# Cer 15:0;O2/26:2

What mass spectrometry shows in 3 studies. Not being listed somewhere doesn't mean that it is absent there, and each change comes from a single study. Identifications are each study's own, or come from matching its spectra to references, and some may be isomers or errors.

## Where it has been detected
  A375 cells (Homo sapiens); 1 study
  MIA PaCa-2 cells (Homo sapiens); 1 study

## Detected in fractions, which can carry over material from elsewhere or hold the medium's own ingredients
  skeletal muscle, mitochondria (Mus musculus); 1 study

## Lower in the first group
  vemurafenib-resistant vs parental — human A375 melanoma cells — 1.6× (n=4)